# Proteome of cultured Candidatus Thalassolituus haligoni, a marine γ-proteobacterial diazotroph, grown on fumarate with nitrate (1 to 116 of 2791)

Candidatus Thalassolituus haligoni is a heterotrophic, nitrogen-fixing marine bacterium of the Oceanospirillales. It is among the few cultured representatives of the non-cyanobacterial diazotrophs found across the Pacific, Atlantic and Arctic Oceans. Here it was grown in artificial-seawater f/2 medium with fumarate as the carbon source and nitrate as a fixed nitrogen source. Cells were harvested in stationary phase while nitrate was drawn down and later re-added, and whole-cell protein was digested and analysed by shotgun mass spectrometry. The study found that N2 fixation continued regardless of nitrate, unlike the repression of nitrogenase by fixed nitrogen usual in diazotrophs.

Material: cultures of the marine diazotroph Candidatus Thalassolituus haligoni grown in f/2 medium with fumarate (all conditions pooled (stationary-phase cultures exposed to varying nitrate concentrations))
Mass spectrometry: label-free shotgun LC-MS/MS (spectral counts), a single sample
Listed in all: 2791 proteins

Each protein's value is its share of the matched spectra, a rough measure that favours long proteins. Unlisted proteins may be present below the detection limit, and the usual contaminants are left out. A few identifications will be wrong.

{"Rank": 1, "Gene or accession": "peg2178", "Protein": "TRAP-type C4-dicarboxylate transport system, periplasmic component", "Amount (ppm)": 8600}
{"Rank": 2, "Gene or accession": "peg1178", "Protein": "Heat shock protein 60 family chaperone GroEL", "Amount (ppm)": 7800}
{"Rank": 3, "Gene or accession": "peg2179", "Protein": "Porin", "Amount (ppm)": 7500}
{"Rank": 4, "Gene or accession": "peg3369", "Protein": "Translation elongation factor Tu", "Amount (ppm)": 6900}
{"Rank": 5, "Gene or accession": "peg2805", "Protein": "Chaperone protein DnaK", "Amount (ppm)": 6400}
{"Rank": 6, "Gene or accession": "peg2645", "Protein": "SSU ribosomal protein S1p", "Amount (ppm)": 6100}
{"Rank": 7, "Gene or accession": "peg1868", "Protein": "Isocitrate dehydrogenase", "Amount (ppm)": 5800}
{"Rank": 8, "Gene or accession": "peg2828", "Protein": "Polyribonucleotide nucleotidyltransferase (EC 2.7.7.8)", "Amount (ppm)": 5600}
{"Rank": 9, "Gene or accession": "peg1674", "Protein": "Succinyl-CoA ligase", "Amount (ppm)": 5300}
{"Rank": 10, "Gene or accession": "peg1308", "Protein": "hypothetical protein", "Amount (ppm)": 4800}
{"Rank": 11, "Gene or accession": "peg2511", "Protein": "ClpB protein", "Amount (ppm)": 4700}
{"Rank": 12, "Gene or accession": "peg3391", "Protein": "Translation elongation factor G paralog", "Amount (ppm)": 4700}
{"Rank": 13, "Gene or accession": "peg2160", "Protein": "Aconitate hydratase 2 (EC 4.2.1.3)", "Amount (ppm)": 4700}
{"Rank": 14, "Gene or accession": "peg3142", "Protein": "LSU ribosomal protein L9p", "Amount (ppm)": 4600}
{"Rank": 15, "Gene or accession": "peg1520", "Protein": "Pyruvate dehydrogenase E1 component (EC 1.2.4.1)", "Amount (ppm)": 4600}
{"Rank": 16, "Gene or accession": "peg3427", "Protein": "Cold shock protein CspG", "Amount (ppm)": 4500}
{"Rank": 17, "Gene or accession": "peg4001", "Protein": "ATP synthase beta chain (EC 3.6.3.14)", "Amount (ppm)": 4500}
{"Rank": 18, "Gene or accession": "peg2253", "Protein": "Ribonuclease E (EC 3.1.26.12)", "Amount (ppm)": 4400}
{"Rank": 19, "Gene or accession": "peg3383", "Protein": "DNA-directed RNA polymerase beta subunit (EC 2.7.7.6)", "Amount (ppm)": 4300}
{"Rank": 20, "Gene or accession": "peg1402", "Protein": "Translation elongation factor Ts", "Amount (ppm)": 4200}
{"Rank": 21, "Gene or accession": "peg2519", "Protein": "Nitrite reductase", "Amount (ppm)": 4000}
{"Rank": 22, "Gene or accession": "peg3355", "Protein": "LSU ribosomal protein L5p (L11e)", "Amount (ppm)": 3600}
{"Rank": 23, "Gene or accession": "peg3972", "Protein": "Glutamine synthetase type I (EC 6.3.1.2)", "Amount (ppm)": 3500}
{"Rank": 24, "Gene or accession": "peg3165", "Protein": "Ketol-acid reductoisomerase (EC 1.1.1.86)", "Amount (ppm)": 3500}
{"Rank": 25, "Gene or accession": "peg3382", "Protein": "DNA-directed RNA polymerase beta' subunit (EC 2.7.7.6)", "Amount (ppm)": 3500}
{"Rank": 26, "Gene or accession": "peg2555", "Protein": "Nitrate ABC transporter, nitrate-binding protein", "Amount (ppm)": 3400}
{"Rank": 27, "Gene or accession": "peg3384", "Protein": "LSU ribosomal protein L7/L12 (P1/P2)", "Amount (ppm)": 3200}
{"Rank": 28, "Gene or accession": "peg2832", "Protein": "Translation initiation factor 2", "Amount (ppm)": 3200}
{"Rank": 29, "Gene or accession": "peg4005", "Protein": "ATP synthase F0 sector subunit b", "Amount (ppm)": 3100}
{"Rank": 30, "Gene or accession": "peg396", "Protein": "Adenosylhomocysteinase (EC 3.3.1.1)", "Amount (ppm)": 3000}
{"Rank": 31, "Gene or accession": "peg1673", "Protein": "Dihydrolipoamide dehydrogenase of 2-oxoglutarate dehydrogenase (EC 1.8.1.4)", "Amount (ppm)": 2900}
{"Rank": 32, "Gene or accession": "peg4003", "Protein": "ATP synthase alpha chain (EC 3.6.3.14)", "Amount (ppm)": 2900}
{"Rank": 33, "Gene or accession": "peg721", "Protein": "HflK protein", "Amount (ppm)": 2800}
{"Rank": 34, "Gene or accession": "peg2058", "Protein": "Cell division trigger factor (EC 5.2.1.8)", "Amount (ppm)": 2800}
{"Rank": 35, "Gene or accession": "peg2055", "Protein": "ATP-dependent protease La (EC 3.4.21.53) Type I", "Amount (ppm)": 2800}
{"Rank": 36, "Gene or accession": "peg1737", "Protein": "Chaperone protein HtpG", "Amount (ppm)": 2700}
{"Rank": 37, "Gene or accession": "peg381", "Protein": "Signal transduction histidine kinase CheA (EC 2.7.3.-)", "Amount (ppm)": 2700}
{"Rank": 38, "Gene or accession": "peg256", "Protein": "Alkyl hydroperoxide reductase protein C (EC 1.6.4.-)", "Amount (ppm)": 2600}
{"Rank": 39, "Gene or accession": "peg3343", "Protein": "DNA-directed RNA polymerase alpha subunit (EC 2.7.7.6)", "Amount (ppm)": 2600}
{"Rank": 40, "Gene or accession": "peg1404", "Protein": "Ribosome recycling factor", "Amount (ppm)": 2600}
{"Rank": 41, "Gene or accession": "peg3973", "Protein": "GTP-binding protein TypA/BipA", "Amount (ppm)": 2500}
{"Rank": 42, "Gene or accession": "peg1152", "Protein": "Oxaloacetate decarboxylase alpha chain (EC 4.1.1.3)", "Amount (ppm)": 2500}
{"Rank": 43, "Gene or accession": "peg3367", "Protein": "LSU ribosomal protein L3p (L3e)", "Amount (ppm)": 2500}
{"Rank": 44, "Gene or accession": "peg3076", "Protein": "RNA polymerase sigma factor RpoD", "Amount (ppm)": 2500}
{"Rank": 45, "Gene or accession": "peg2712", "Protein": "Protein export cytoplasm protein SecA ATPase RNA helicase (TC 3.A.5.1.1)", "Amount (ppm)": 2500}
{"Rank": 46, "Gene or accession": "peg2921", "Protein": "SSU ribosomal protein S20p", "Amount (ppm)": 2500}
{"Rank": 47, "Gene or accession": "peg411", "Protein": "hypothetical protein", "Amount (ppm)": 2400}
{"Rank": 48, "Gene or accession": "peg1672", "Protein": "Dihydrolipoamide succinyltransferase component (E2) of 2-oxoglutarate dehydrogenase complex (EC 2.3.1.61)", "Amount (ppm)": 2400}
{"Rank": 49, "Gene or accession": "peg119", "Protein": "Phosphoenolpyruvate carboxykinase", "Amount (ppm)": 2400}
{"Rank": 50, "Gene or accession": "peg3906", "Protein": "3-ketoacyl-CoA thiolase (EC 2.3.1.16) @ Acetyl-CoA acetyltransferase (EC 2.3.1.9)", "Amount (ppm)": 2300}
{"Rank": 51, "Gene or accession": "peg3420", "Protein": "hypothetical protein", "Amount (ppm)": 2300}
{"Rank": 52, "Gene or accession": "peg2840", "Protein": "Cell division protein FtsH (EC 3.4.24.-)", "Amount (ppm)": 2300}
{"Rank": 53, "Gene or accession": "peg3318", "Protein": "Fructose-bisphosphate aldolase class II (EC 4.1.2.13)", "Amount (ppm)": 2300}
{"Rank": 54, "Gene or accession": "peg3366", "Protein": "LSU ribosomal protein L4p (L1e)", "Amount (ppm)": 2300}
{"Rank": 55, "Gene or accession": "peg3386", "Protein": "LSU ribosomal protein L1p (L10Ae)", "Amount (ppm)": 2300}
{"Rank": 56, "Gene or accession": "peg3371", "Protein": "SSU ribosomal protein S7p (S5e)", "Amount (ppm)": 2300}
{"Rank": 57, "Gene or accession": "peg1654", "Protein": "", "Amount (ppm)": 2200}
{"Rank": 58, "Gene or accession": "peg936", "Protein": "Inorganic pyrophosphatase (EC 3.6.1.1)", "Amount (ppm)": 2200}
{"Rank": 59, "Gene or accession": "peg3920", "Protein": "Transcription termination factor Rho", "Amount (ppm)": 2200}
{"Rank": 60, "Gene or accession": "peg2696", "Protein": "LSU ribosomal protein L25p", "Amount (ppm)": 2100}
{"Rank": 61, "Gene or accession": "peg722", "Protein": "HflC protein", "Amount (ppm)": 2100}
{"Rank": 62, "Gene or accession": "peg2062", "Protein": "Peptidyl-prolyl cis-trans isomerase PpiB (EC 5.2.1.8)", "Amount (ppm)": 2000}
{"Rank": 63, "Gene or accession": "peg1671", "Protein": "2-oxoglutarate dehydrogenase E1 component (EC 1.2.4.2)", "Amount (ppm)": 2000}
{"Rank": 64, "Gene or accession": "peg2848", "Protein": "Capsular polysaccharide synthesis enzyme CpsD, exopolysaccharide synthesis", "Amount (ppm)": 2000}
{"Rank": 65, "Gene or accession": "peg3352", "Protein": "LSU ribosomal protein L6p (L9e)", "Amount (ppm)": 2000}
{"Rank": 66, "Gene or accession": "peg2850", "Protein": "Capsular polysaccharide synthesis enzyme CpsB", "Amount (ppm)": 2000}
{"Rank": 67, "Gene or accession": "peg3387", "Protein": "LSU ribosomal protein L11p (L12e)", "Amount (ppm)": 2000}
{"Rank": 68, "Gene or accession": "peg1675", "Protein": "Succinyl-CoA ligase", "Amount (ppm)": 2000}
{"Rank": 69, "Gene or accession": "peg1669", "Protein": "Succinate dehydrogenase flavoprotein subunit (EC 1.3.99.1)", "Amount (ppm)": 2000}
{"Rank": 70, "Gene or accession": "peg3321", "Protein": "Aldehyde dehydrogenase (EC 1.2.1.3)", "Amount (ppm)": 2000}
{"Rank": 71, "Gene or accession": "peg1593", "Protein": "Translation initiation factor 3", "Amount (ppm)": 1900}
{"Rank": 72, "Gene or accession": "peg1371", "Protein": "Nucleoside diphosphate kinase (EC 2.7.4.6)", "Amount (ppm)": 1900}
{"Rank": 73, "Gene or accession": "peg2053", "Protein": "Survival protein SurA precursor (Peptidyl-prolyl cis-trans isomerase SurA) (EC 5.2.1.8)", "Amount (ppm)": 1900}
{"Rank": 74, "Gene or accession": "peg1666", "Protein": "Citrate synthase (si) (EC 2.3.3.1)", "Amount (ppm)": 1900}
{"Rank": 75, "Gene or accession": "peg3344", "Protein": "SSU ribosomal protein S4p (S9e)", "Amount (ppm)": 1900}
{"Rank": 76, "Gene or accession": "peg245", "Protein": "FIG00786315: hypothetical protein", "Amount (ppm)": 1900}
{"Rank": 77, "Gene or accession": "peg3145", "Protein": "SSU ribosomal protein S6p", "Amount (ppm)": 1900}
{"Rank": 78, "Gene or accession": "peg213", "Protein": "Glutamate synthase", "Amount (ppm)": 1900}
{"Rank": 79, "Gene or accession": "peg3461", "Protein": "Glutamine synthetase type III, GlnN (EC 6.3.1.2)", "Amount (ppm)": 1900}
{"Rank": 80, "Gene or accession": "peg1210", "Protein": "Retron-type RNA-directed DNA polymerase (EC 2.7.7.49)", "Amount (ppm)": 1800}
{"Rank": 81, "Gene or accession": "peg3693", "Protein": "LSU ribosomal protein L33p @ LSU ribosomal protein L33p, zinc-independent", "Amount (ppm)": 1800}
{"Rank": 82, "Gene or accession": "peg1149", "Protein": "Non-specific DNA-binding protein Dps / Iron-binding ferritin-like antioxidant protein / Ferroxidase (EC 1.16.3.1)", "Amount (ppm)": 1800}
{"Rank": 83, "Gene or accession": "peg2867", "Protein": "3'(2'),5'-bisphosphate nucleotidase (EC 3.1.3.7)", "Amount (ppm)": 1800}
{"Rank": 84, "Gene or accession": "peg3364", "Protein": "LSU ribosomal protein L2p (L8e)", "Amount (ppm)": 1800}
{"Rank": 85, "Gene or accession": "peg1540", "Protein": "hypothetical protein", "Amount (ppm)": 1800}
{"Rank": 86, "Gene or accession": "peg2116", "Protein": "Valyl-tRNA synthetase (EC 6.1.1.9)", "Amount (ppm)": 1800}
{"Rank": 87, "Gene or accession": "peg2800", "Protein": "Carbamoyl-phosphate synthase large chain (EC 6.3.5.5)", "Amount (ppm)": 1800}
{"Rank": 88, "Gene or accession": "peg248", "Protein": "ATP-dependent hsl protease ATP-binding subunit HslU", "Amount (ppm)": 1700}
{"Rank": 89, "Gene or accession": "peg1393", "Protein": "Lysyl-tRNA synthetase (class II) (EC 6.1.1.6)", "Amount (ppm)": 1700}
{"Rank": 90, "Gene or accession": "peg379", "Protein": "type IV pilus biogenesis protein PilJ", "Amount (ppm)": 1700}
{"Rank": 91, "Gene or accession": "peg2651", "Protein": "DNA gyrase subunit A (EC 5.99.1.3)", "Amount (ppm)": 1700}
{"Rank": 92, "Gene or accession": "peg3877", "Protein": "NADP-dependent malic enzyme (EC 1.1.1.40)", "Amount (ppm)": 1700}
{"Rank": 93, "Gene or accession": "peg2316", "Protein": "Outer membrane protein A precursor", "Amount (ppm)": 1700}
{"Rank": 94, "Gene or accession": "peg2195", "Protein": "TRAP transporter solute receptor, unknown substrate 6", "Amount (ppm)": 1700}
{"Rank": 95, "Gene or accession": "peg1211", "Protein": "Cold shock protein CspA", "Amount (ppm)": 1700}
{"Rank": 96, "Gene or accession": "peg2984", "Protein": "Large protein containing transglutaminase-like domain", "Amount (ppm)": 1700}
{"Rank": 97, "Gene or accession": "peg1401", "Protein": "SSU ribosomal protein S2p (SAe)", "Amount (ppm)": 1600}
{"Rank": 98, "Gene or accession": "peg3358", "Protein": "SSU ribosomal protein S17p (S11e)", "Amount (ppm)": 1600}
{"Rank": 99, "Gene or accession": "peg2370", "Protein": "DEAD-box ATP-dependent RNA helicase CshA (EC 3.6.4.13)", "Amount (ppm)": 1600}
{"Rank": 100, "Gene or accession": "peg2833", "Protein": "Transcription termination protein NusA", "Amount (ppm)": 1500}
{"Rank": 101, "Gene or accession": "peg1029", "Protein": "LSU ribosomal protein L19p", "Amount (ppm)": 1500}
{"Rank": 102, "Gene or accession": "peg1981", "Protein": "DNA double-strand break repair Rad50 ATPase", "Amount (ppm)": 1500}
{"Rank": 103, "Gene or accession": "peg2865", "Protein": "Sulfate adenylyltransferase subunit 1 (EC 2.7.7.4)", "Amount (ppm)": 1500}
{"Rank": 104, "Gene or accession": "peg2056", "Protein": "ATP-dependent Clp protease ATP-binding subunit ClpX", "Amount (ppm)": 1500}
{"Rank": 105, "Gene or accession": "peg2564", "Protein": "Porin precursor", "Amount (ppm)": 1500}
{"Rank": 106, "Gene or accession": "peg3221", "Protein": "Acetyl-coenzyme A synthetase (EC 6.2.1.1)", "Amount (ppm)": 1500}
{"Rank": 107, "Gene or accession": "peg214", "Protein": "Glutamate synthase", "Amount (ppm)": 1500}
{"Rank": 108, "Gene or accession": "peg4", "Protein": "DNA gyrase subunit B (EC 5.99.1.3)", "Amount (ppm)": 1500}
{"Rank": 109, "Gene or accession": "peg1359", "Protein": "Adenylate kinase (EC 2.7.4.3)", "Amount (ppm)": 1500}
{"Rank": 110, "Gene or accession": "peg906", "Protein": "Fumarate hydratase class I, aerobic (EC 4.2.1.2)", "Amount (ppm)": 1500}
{"Rank": 111, "Gene or accession": "peg3759", "Protein": "Nitrogen regulatory protein P-II", "Amount (ppm)": 1500}
{"Rank": 112, "Gene or accession": "peg3749", "Protein": "Phosphate transport system regulatory protein PhoU", "Amount (ppm)": 1400}
{"Rank": 113, "Gene or accession": "peg4002", "Protein": "ATP synthase gamma chain (EC 3.6.3.14)", "Amount (ppm)": 1400}
{"Rank": 114, "Gene or accession": "peg3767", "Protein": "Pyruvate kinase (EC 2.7.1.40)", "Amount (ppm)": 1400}
{"Rank": 115, "Gene or accession": "peg96", "Protein": "Ferric siderophore transport system, biopolymer transport protein ExbB", "Amount (ppm)": 1400}
{"Rank": 116, "Gene or accession": "peg3084", "Protein": "Alanyl-tRNA synthetase (EC 6.1.1.7)", "Amount (ppm)": 1400}

A periplasmic binding protein of a TRAP-type C4-dicarboxylate transporter tops the list, with a porin encoded next to it. Several tricarboxylic acid cycle enzymes (isocitrate dehydrogenase, aconitase, succinyl-CoA ligase) also rank highly, consistent with growth on fumarate. Nitrate assimilation proteins are prominent too: the nitrate-binding protein of an ABC transporter, a nitrite reductase and glutamine synthetase, as expected for cells supplied with nitrate. Values are each protein's share of the total spectral counts, with all conditions pooled, not absolute amounts.